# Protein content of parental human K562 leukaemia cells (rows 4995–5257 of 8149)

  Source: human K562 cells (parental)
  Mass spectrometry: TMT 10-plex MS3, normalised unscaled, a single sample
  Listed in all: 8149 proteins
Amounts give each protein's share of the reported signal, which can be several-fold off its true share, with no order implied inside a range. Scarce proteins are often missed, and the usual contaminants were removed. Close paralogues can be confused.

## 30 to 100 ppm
  ALG1, Chitobiosyldiphosphodolichol beta-mannosyltransferase
  ARHGAP12, Rho GTPase-activating protein 12
  ATXN7L3B, Ataxin-7-like protein 3B
  B3GAT3, Galactosylgalactosylxylosylprotein 3-beta-glucuronosyltransferase 3
  BRAF, Serine/threonine-protein kinase B-raf
  CCNY, Cyclin-Y
  CDC37L1, Hsp90 co-chaperone Cdc37-like 1
  CHTF8, Chromosome transmission fidelity protein 8 homolog
  COQ7, NADPH-dependent 3-demethoxyubiquinone 3-hydroxylase, mitochondrial
  COX7B, Cytochrome c oxidase subunit 7B, mitochondrial
  CRELD2, Protein disulfide isomerase CRELD2
  DHRS2, Dehydrogenase/reductase SDR family member 2, mitochondrial
  DPH6, Diphthine--ammonia ligase
  EBAG9, Receptor-binding cancer antigen expressed on SiSo cells
  EIF1B, Eukaryotic translation initiation factor 1b
  EIF4EBP1, Eukaryotic translation initiation factor 4E-binding protein 1
  ELP5, Elongator complex protein 5
  EMC7, Endoplasmic reticulum membrane protein complex subunit 7
  ERO1B, ERO1-like protein beta
  FDX1, Adrenodoxin, mitochondrial
  FNBP1L, Formin-binding protein 1-like
  GALC, Galactocerebrosidase
  GBP1, Guanylate-binding protein 1
  GFER, FAD-linked sulfhydryl oxidase ALR
  GPN3, GPN-loop GTPase 3
  GPS2, G protein pathway suppressor 2
  INTS5, Integrator complex subunit 5
  KIAA0513, Uncharacterized protein KIAA0513
  KIF1C, Kinesin-like protein KIF1C
  KLHL11, Kelch-like protein 11
  MAGEA9B, MAGE family member A9B
  MGAT1, Alpha-1,3-mannosyl-glycoprotein 2-beta-N-acetylglucosaminyltransferase
  MKL2, MKL1/myocardin like 2
  MOCOS, Molybdenum cofactor sulfurase
  MT-CO1, Cytochrome c oxidase subunit 1
  MTCL1, Microtubule cross-linking factor 1
  NABP2, SOSS complex subunit B1
  NEK1, Serine/threonine-protein kinase Nek1
  NFAT5, Nuclear factor of activated T-cells 5
  NFKBIB, NF-kappa-B inhibitor beta
  NT5DC3, 5'-nucleotidase domain-containing protein 3
  OCRL, Inositol polyphosphate 5-phosphatase OCRL
  PALM, Paralemmin-1
  PDF, Peptide deformylase, mitochondrial
  PHF19, PHD finger protein 19
  PHF20, PHD finger protein 20
  PIAS4, E3 SUMO-protein ligase PIAS4
  PLA2G15, Lysosomal phospholipase A and acyltransferase
  PLBD1, Phospholipase B-like 1
  PRDM10, PR domain zinc finger protein 10
  PRSS21, Testisin
  R3HDM4, R3H domain-containing protein 4
  RBM3, RNA-binding protein 3
  RP2, Protein XRP2
  RPP14, Ribonuclease P protein subunit p14
  RTTN, Rotatin
  SH3BGR, SH3 domain-binding glutamic acid-rich protein
  SLC25A46, Mitochondrial outer membrane protein SLC25A46
  SLC39A10, Zinc transporter ZIP10
  SMIM12, Small integral membrane protein 12
  STXBP4, Syntaxin-binding protein 4
  SYNE1, Nesprin-1
  SYPL1, Synaptophysin-like protein 1
  TARSL2, threonyl-tRNA synthetase like 2
  TNIP1, TNFAIP3-interacting protein 1
  UBE2T, Ubiquitin-conjugating enzyme E2 T
  UBE3B, Ubiquitin-protein ligase E3B
  USF2, Upstream stimulatory factor 2
  VAV3, Guanine nucleotide exchange factor VAV3
  ZCCHC17, Zinc finger CCHC domain-containing protein 17
  ZFX, Zinc finger X-chromosomal protein
  ZNF787, Zinc finger protein 787

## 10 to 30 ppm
  AC129492.3
  ACOT8, Acyl-coenzyme A thioesterase 8
  ADPGK, ADP-dependent glucokinase
  ADPRHL1, Inactive ADP-ribosyltransferase ARH2
  AGO3, Protein argonaute-3
  AGRN, Agrin
  ANAPC10, Anaphase-promoting complex subunit 10
  ANKRD54, Ankyrin repeat domain-containing protein 54
  ARFRP1, ADP-ribosylation factor-related protein 1
  ARV1, Protein ARV1
  ATP13A3, Polyamine-transporting ATPase 13A3
  ATPAF2, ATP synthase mitochondrial F1 complex assembly factor 2
  BACH2, Transcription regulator protein BACH2
  BCAS3, BCAS3 microtubule associated cell migration factor
  BCL11A, BCL11 transcription factor A
  BCL7A, B-cell CLL/lymphoma 7 protein family member A
  BDH1, D-beta-hydroxybutyrate dehydrogenase, mitochondrial
  BIN3, Bridging integrator 3
  C11orf68, UPF0696 protein C11orf68
  C15orf39, Uncharacterized protein C15orf39
  C18orf21, UPF0711 protein C18orf21
  C6orf203, chromosome 6 open reading frame 203
  CACUL1, CDK2-associated and cullin domain-containing protein 1
  CBLL1, E3 ubiquitin-protein ligase Hakai
  CCDC174, Coiled-coil domain-containing protein 174
  CCNL2, Cyclin-L2
  CDCA5, Sororin
  CEP55, Centrosomal protein of 55 kDa
  CEP57, Centrosomal protein of 57 kDa
  CMTR2, Cap-specific mRNA (nucleoside-2'-O-)-methyltransferase 2
  COMMD5, COMM domain-containing protein 5
  COMMD8, COMM domain-containing protein 8
  COP1, E3 ubiquitin-protein ligase COP1
  COPRS, Coordinator of PRMT5 and differentiation stimulator
  CT47A11, cancer/testis antigen family 47, member A11
  DCAKD, Dephospho-CoA kinase domain-containing protein
  DCP1B, mRNA-decapping enzyme 1B
  DDB2, DNA damage-binding protein 2
  DDX58, DExD/H-box helicase 58
  DENND1A, DENN domain-containing protein 1A
  DIAPH2, Protein diaphanous homolog 2
  DNAAF2, Protein kintoun
  DNAJB14, DnaJ homolog subfamily B member 14
  DNTTIP1, Deoxynucleotidyltransferase terminal-interacting protein 1
  DOPEY2, dopey family member 2
  E2F8, Transcription factor E2F8
  EEF1AKMT4-ECE2, EEF1AKMT4-ECE2 readthrough transcript protein
  ELK1, ETS domain-containing protein Elk-1
  EPC1, Enhancer of polycomb homolog 1
  EPG5, Ectopic P granules protein 5 homolog
  ERCC1, DNA excision repair protein ERCC-1
  ERG, Transcriptional regulator ERG
  ETHE1, Persulfide dioxygenase ETHE1, mitochondrial
  EVI5, Ecotropic viral integration site 5 protein homolog
  FBXL12, F-box/LRR-repeat protein 12
  FCHSD2, F-BAR and double SH3 domains protein 2
  FERMT2, Fermitin family homolog 2
  FIGNL1, Fidgetin-like protein 1
  FOXP1, Forkhead box protein P1
  FOXP4, Forkhead box protein P4
  FYN, Tyrosine-protein kinase Fyn
  GABARAP, Gamma-aminobutyric acid receptor-associated protein
  GALNT12, Polypeptide N-acetylgalactosaminyltransferase 12
  GAMT, Guanidinoacetate N-methyltransferase
  GATAD1, GATA zinc finger domain-containing protein 1
  GLTP, Glycolipid transfer protein
  GTF2A2, Transcription initiation factor IIA subunit 2
  HAUS7, HAUS augmin-like complex subunit 7
  HIST2H2AB, histone cluster 2 H2A family member b
  HMBOX1, Homeobox-containing protein 1
  HOXB4, Homeobox protein Hox-B4
  HSPA2, Heat shock-related 70 kDa protein 2
  IER3IP1, Immediate early response 3-interacting protein 1
  IFRD1, Interferon-related developmental regulator 1
  JADE3, Protein Jade-3
  JMY, Junction-mediating and -regulatory protein
  KAT5, Histone acetyltransferase KAT5
  KCTD9, BTB/POZ domain-containing protein KCTD9
  KIAA0319L, Dyslexia-associated protein KIAA0319-like protein
  KIF18A, Kinesin-like protein KIF18A
  KRIT1, Krev interaction trapped protein 1
  LGALS3BP, Galectin-3-binding protein
  LIX1L, LIX1-like protein
  LLGL2, LLGL scribble cell polarity complex component 2
  LMO2, Rhombotin-2
  LMTK2, Serine/threonine-protein kinase LMTK2
  LRRC42, Leucine-rich repeat-containing protein 42
  LSM3, U6 snRNA-associated Sm-like protein LSm3
  LYSMD2, LysM and putative peptidoglycan-binding domain-containing protein 2
  MAD2L1BP, MAD2L1-binding protein
  MAFG, Transcription factor MafG
  MAGI3, Membrane-associated guanylate kinase, WW and PDZ domain-containing protein 3
  MALT1, Mucosa-associated lymphoid tissue lymphoma translocation protein 1
  MAU2, MAU2 chromatid cohesion factor homolog
  MBOAT2, Membrane-bound glycerophospholipid O-acyltransferase 2
  MCRIP1, Mapk-regulated corepressor-interacting protein 1
  MED22, Mediator of RNA polymerase II transcription subunit 22
  MED6, Mediator of RNA polymerase II transcription subunit 6
  MEF2D, Myocyte-specific enhancer factor 2D
  MELK, Maternal embryonic leucine zipper kinase
  METTL17, Ribosome assembly protein METTL17, mitochondrial
  METTL26, Methyltransferase-like 26
  MLLT1, Protein ENL
  MLST8, Target of rapamycin complex subunit LST8
  MRPL54, Large ribosomal subunit protein mL54
  MRPS14, Small ribosomal subunit protein uS14m
  MSL1, Male-specific lethal 1 homolog
  MT-ND2, NADH-ubiquinone oxidoreductase chain 2
  MTFR2, Mitochondrial fission regulator 2
  MYO1B, Unconventional myosin-Ib
  NAA20, N-alpha-acetyltransferase 20
  NAA30, N-alpha-acetyltransferase 30
  NANP, N-acylneuraminate-9-phosphatase
  NCOA6, Nuclear receptor coactivator 6
  NDUFAF6, NADH dehydrogenase (ubiquinone) complex I, assembly factor 6
  NDUFB4, NADH dehydrogenase [ubiquinone] 1 beta subcomplex subunit 4
  NEBL, Nebulette
  NPL, N-acetylneuraminate lyase
  NR2F6, Nuclear receptor subfamily 2 group F member 6
  NUDT19, Acyl-coenzyme A diphosphatase NUDT19
  PCSK9, Proprotein convertase subtilisin/kexin type 9
  PHF1, PHD finger protein 1
  POGK, Pogo transposable element with KRAB domain
  POGLUT1, Protein O-glucosyltransferase 1
  POLE4, DNA polymerase epsilon subunit 4
  POT1, Protection of telomeres protein 1
  PPP3CC, Serine/threonine-protein phosphatase 2B catalytic subunit gamma isoform
  PSD4, PH and SEC7 domain-containing protein 4
  PSMB10, Proteasome subunit beta type-10
  RAB22A, Ras-related protein Rab-22A
  RAB8B, Ras-related protein Rab-8B
  RAD1, Cell cycle checkpoint protein RAD1
  RAPGEF1, Rap guanine nucleotide exchange factor 1
  RBM23, Probable RNA-binding protein 23
  REEP4, Receptor expression-enhancing protein 4
  RERE, Arginine-glutamic acid dipeptide repeats protein
  RFK, Riboflavin kinase
  RING1, E3 ubiquitin-protein ligase RING1
  RNF181, E3 ubiquitin-protein ligase RNF181
  RNF25, E3 ubiquitin-protein ligase RNF25
  RNF5, E3 ubiquitin-protein ligase RNF5
  RPS19BP1, Active regulator of SIRT1
  RPUSD4, Pseudouridylate synthase RPUSD4, mitochondrial
  RYBP, RING1 and YY1-binding protein
  SDCCAG8, Serologically defined colon cancer antigen 8
  SDHAF3, Succinate dehydrogenase assembly factor 3, mitochondrial
  SEC14L2, SEC14-like protein 2
  SENP2, Sentrin-specific protease 2
  SESN1, Sestrin-1
  SGPP1, Sphingosine-1-phosphate phosphatase 1
  SIN3B, Paired amphipathic helix protein Sin3b
  SIPA1L1, Signal-induced proliferation-associated 1-like protein 1
  SLC20A1, Sodium-dependent phosphate transporter 1
  SLC25A4, ADP/ATP translocase 1
  SLC26A6, Solute carrier family 26 member 6
  SLC30A5, Proton-coupled zinc antiporter SLC30A5
  SLC44A2, Choline transporter-like protein 2
  STAP1, Signal-transducing adaptor protein 1
  STK39, STE20/SPS1-related proline-alanine-rich protein kinase
  STX6, Syntaxin-6
  SURF1, Surfeit locus protein 1
  SYTL1, Synaptotagmin-like protein 1
  TANGO2, Transport and Golgi organization protein 2 homolog
  TANK, TRAF family member-associated NF-kappa-B activator
  TBC1D14, TBC1 domain family member 14
  TBC1D31, TBC1 domain family member 31
  TBC1D7, TBC1 domain family member 7
  TCIRG1, V-type proton ATPase 116 kDa subunit a 3
  TESC, Calcineurin B homologous protein 3
  TIPIN, TIMELESS-interacting protein
  TMCC3, Transmembrane and coiled-coil domain protein 3
  TMED4, Transmembrane emp24 domain-containing protein 4
  TMEM135, Transmembrane protein 135
  TMEM192, Transmembrane protein 192
  TMEM56, transmembrane protein 56
  TOMM7, Mitochondrial import receptor subunit TOM7 homolog
  TRMT11, tRNA (guanine(10)-N(2))-methyltransferase TRMT11
  TRMT12, tRNA wybutosine-synthesizing protein 2 homolog
  TSR2, Pre-rRNA-processing protein TSR2 homolog
  TTC21B, Tetratricopeptide repeat protein 21B
  TUSC3, Dolichyl-diphosphooligosaccharide--protein glycosyltransferase subunit TUSC3
  UBE2A, Ubiquitin-conjugating enzyme E2 A
  ULK3, Serine/threonine-protein kinase ULK3
  VMA21, Vacuolar ATPase assembly integral membrane protein VMA21
  VWA5A, von Willebrand factor A domain-containing protein 5A
  WDR47, WD repeat-containing protein 47
  YPEL5, Protein yippee-like 5
  ZFYVE1, Zinc finger FYVE domain-containing protein 1
  ZNF280A, Zinc finger protein 280A
  ZNF93, Zinc finger protein 93
  ZSWIM8, Zinc finger SWIM domain-containing protein 8